**Metabolites and lipids detected in human soft tissue cancer cell lines**

Untreated human cancer cell lines of soft tissue origin were grown in culture and profiled by liquid chromatography–mass spectrometry for polar metabolites and lipids. The group is heterogeneous. It includes rhabdomyosarcoma lines (such as RD and RH30), the fibrosarcoma line HT-1080, rhabdoid tumour lines and uterine sarcoma lines.

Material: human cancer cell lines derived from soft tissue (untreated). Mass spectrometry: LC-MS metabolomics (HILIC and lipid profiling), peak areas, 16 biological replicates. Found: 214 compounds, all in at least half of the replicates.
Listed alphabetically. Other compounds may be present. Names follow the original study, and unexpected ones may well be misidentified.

- 1-Methylnicotinamide
- 2'-Deoxyadenosine
- 2'-Deoxycytidine
- 2-Aminoadipic acid
- 2-Hydroxybutyric acid
- 2-Hydroxyglutaric acid
- 2-Oxoglutaric acid
- 3-Methyladipic acid or Pimelic acid
- 3-Phosphoglyceric acid
- 4-Pyridoxic acid
- 5-Hydroxyindoleacetic acid
- 6-Phosphogluconic acid
- Acetylcholine
- Acetylglycine
- Aconitic acid
- Adenine
- Adenosine
- Adipic acid
- Alanine
- Allantoin
- AMP
- Anserine
- Anthranilic acid
- Arginine
- Asparagine
- Aspartic acid
- beta-Alanine
- Betaine
- Butyrylcarnitine or Isobutyrylcarnitine
- cAMP
- CAR 12:0
- CAR 14:0
- CAR 16:0
- CAR 18:0
- CAR 18:1
- CAR 20:4
- CAR 2:0
- CAR 3:0
- CAR 3:0;DC
- CAR 6:0
- Carnitine
- Carnosine
- CE 14:0
- CE 16:0
- CE 16:1
- CE 18:0
- CE 18:1
- CE 18:2
- CE 18:3
- CE 20:3
- CE 20:4
- CE 20:5
- CE 22:6
- Choline
- Citric acid
- Citrulline
- CMP
- Creatine
- Creatinine
- Cystathionine
- Cytidine
- dCMP
- DG 34:1
- DG 34:2
- DG 36:1
- DG 36:2
- Dihydroxyacetone phosphate or Glyceraldehyde 3-phosphate
- Dimethylglycine
- Erythrose 4-phosphate
- Fumaric acid or Maleic acid or 2-Oxoisovaleric acid
- GABA
- Gamma-butyrobetaine
- Glucuronic acid
- Glutamic acid
- Glutamine
- Glutathione
- Glutathione disulfide
- Glycerol 3-phosphate
- Glycerophosphocholine
- Glycine
- GMP
- Guanosine
- Heptanoylcarnitine
- Hexose
- Hexose phosphate
- Histidine
- Homocysteine
- Hydroxyproline
- Hypoxanthine
- Inosine
- Inositol
- Isocitric acid
- Isoleucine
- Kynurenic acid
- Kynurenine
- Lactic acid
- Leucine
- LPC 14:0
- LPC 16:0
- LPC 16:1
- LPC 18:0
- LPC 18:1
- LPC 18:2
- LPC 20:3
- LPC 20:4
- LPC 22:6
- LPE 16:0
- LPE 18:0
- LPE 18:1
- LPE 20:4
- LPE 22:6
- Lysine
- Malic acid
- Malondialdehyde
- Methionine
- Methionine sulfoxide
- N-Carbamoyl-beta-alanine
- NAD+
- NADP+
- Nicotinamide
- NMMA
- Ornithine
- Oxalic acid
- Pantothenic acid
- PC 32:0
- PC 32:1
- PC 32:2
- PC 34:1
- PC 34:2
- PC 34:3
- PC 34:4
- PC 36:1
- PC 36:2
- PC 36:3
- PC 36:4
- PC 38:2
- PC 38:4
- PC 38:5
- PC 38:6
- PC 40:6
- Phenylalanine
- Phosphocreatine
- Phosphoenolpyruvic acid
- Pipecolic acid
- Proline
- Putrescine
- Pyroglutamic acid
- Ribose 5-phosphate or Ribulose 5-phosphate
- S-Adenosylhomocysteine
- Sarcosine
- Serine
- Serotonin
- SM 34:1;O2
- SM 34:2;O2
- SM 40:1;O2
- SM with a 14:0 acyl chain
- SM with a 18:0 acyl chain
- SM with a 18:1 acyl chain
- SM with a 18:2 acyl chain
- SM with a 22:1 acyl chain
- SM with a 24:0 acyl chain
- SM with a 24:1 acyl chain
- Sorbitol
- Succinic acid or Methylmalonic acid
- Symmetric dimethylarginine or Asymmetric dimethylarginine
- Taurine
- TG 46:0
- TG 46:1
- TG 46:2
- TG 48:0
- TG 48:1
- TG 48:2
- TG 48:3
- TG 50:0
- TG 50:1
- TG 50:2
- TG 50:3
- TG 52:1
- TG 52:2
- TG 52:3
- TG 52:4
- TG 52:5
- TG 54:1
- TG 54:2
- TG 54:3
- TG 54:4
- TG 54:5
- TG 54:6
- TG 54:7
- TG 56:2
- TG 56:3
- TG 56:4
- TG 56:5
- TG 56:6
- TG 56:7
- TG 56:8
- TG 58:6
- TG 58:7
- TG 58:8
- Thiamine
- Threonine
- Thymidine
- Thymine
- Tryptophan
- Tyrosine
- UDP-galactose or UDP-glucose
- UMP
- Uracil
- Uric acid
- Uridine
- Valerylcarnitine or Isovalerylcarnitine or 2-Methylbutyroylcarnitine
- Valine
- Xanthine
- Xanthosine

The entries are drawn from a targeted panel. They span central carbon metabolism, amino acids, nucleotides, carnitines and several lipid classes. Given the mix of tumour types, this list describes the group only loosely.